PLIN3 (Perilipin 3) in Equus caballus

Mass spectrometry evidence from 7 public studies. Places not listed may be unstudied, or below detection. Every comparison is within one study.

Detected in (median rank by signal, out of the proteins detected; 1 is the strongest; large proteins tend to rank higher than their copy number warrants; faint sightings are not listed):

myofibroblasts	rank 500 of 3200 (1 study)
superficial digital flexor tendon	rank 670 of 4600 (1 study)
right ventricle	rank 710 of 4600 (1 study)
seminal plasma	rank 260 of 550 (1 study)
left ventricle	rank 830 of 4500 (1 study)
deep digital flexor tendon	rank 840 of 3900 (1 study)
synovial fluid	rank 350 of 670 (1 study)
articular cartilage	rank 770 of 3000 (1 study)
common digital extensor tendon	rank 920 of 3800 (1 study)
endometrium	rank 820 of 2000 (1 study)
right atrium	rank 1300 of 4800 (1 study)
left atrium	rank 1300 of 4500 (1 study)

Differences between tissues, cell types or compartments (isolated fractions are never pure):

superficial digital flexor tendon vs common digital extensor tendon, in Equus caballus: 1.5x higher (n=19)